Rattus norvegicus Cers4, Ceramide synthase 4

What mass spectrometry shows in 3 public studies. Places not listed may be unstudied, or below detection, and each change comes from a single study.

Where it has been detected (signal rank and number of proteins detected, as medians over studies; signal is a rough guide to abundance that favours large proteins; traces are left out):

- R28 cells	rank 2300 of 4200 (1 study)
- cultured neuronal cells	rank 3000 of 6300 (1 study)

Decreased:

- 1 day of differentiation vs undifferentiated myoblasts, in membrane-enriched fraction of rat L6 myoblast cell line differentiated into myotubes: 1.4× (n=3)
- 3 days of differentiation vs undifferentiated myoblasts, in membrane-enriched fraction of rat L6 myoblast cell line differentiated into myotubes: 2× (n=3)
- 7-day myotubes vs undifferentiated myoblasts, in membrane-enriched fraction of rat L6 myoblast cell line differentiated into myotubes: 2.7× (n=3)